== Homo sapiens Essential for reactive oxygen species protein (C17orf62) ==

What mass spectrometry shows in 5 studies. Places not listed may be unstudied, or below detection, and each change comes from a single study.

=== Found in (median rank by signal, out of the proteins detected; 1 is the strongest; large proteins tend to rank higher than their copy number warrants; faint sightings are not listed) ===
craniopharyngioma — no. 1500 of 5300 (1 study)
mature monocyte-derived dendritic cells — no. 1400 of 3800 (1 study)
monocyte-derived mature dendritic cells (Homo sapiens with Human alphaherpesvirus 2) — no. 1500 of 3900 (1 study)
mature monocyte-derived dendritic cells (Homo sapiens with human herpesvirus 2) — no. 1500 of 3800 (1 study)
monocyte-derived mature dendritic cells — no. 1500 of 3900 (1 study)
mature monocyte-derived dendritic cells (Homo sapiens with human herpesvirus 1) — no. 2000 of 3800 (1 study)
monocyte-derived mature dendritic cells (Homo sapiens with Human alphaherpesvirus 1) — no. 2100 of 3900 (1 study)
NALM-6 cells — no. 4600 of 8100 (1 study)
renal proximal tubular epithelial cells (Homo sapiens with BK polyomavirus) — no. 4200 of 6400 (1 study)
renal proximal tubular epithelial cells — no. 4400 of 6400 (1 study)
K562 cells — no. 5500 of 8100 (1 study)

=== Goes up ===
human Ff-I01 iPSCs differentiated into hepatocyte-like cells in 2D culture; day 4 of differentiation vs day 0 iPSCs: 1.8× (n=2)
human Ff-I01 iPSCs differentiated into hepatocyte-like cells in 2D culture; day 7 of differentiation vs day 0 iPSCs: 2.3× (n=3)
human Ff-I01 iPSCs differentiated into hepatocyte-like cells in 2D culture; day 9 of differentiation vs day 0 iPSCs: 2.1× (n=3)
human Ff-I01 iPSCs differentiated into hepatocyte-like cells in 2D culture; day 11 of differentiation vs day 0 iPSCs: 2.3× (n=3); this study has 3 more such comparisons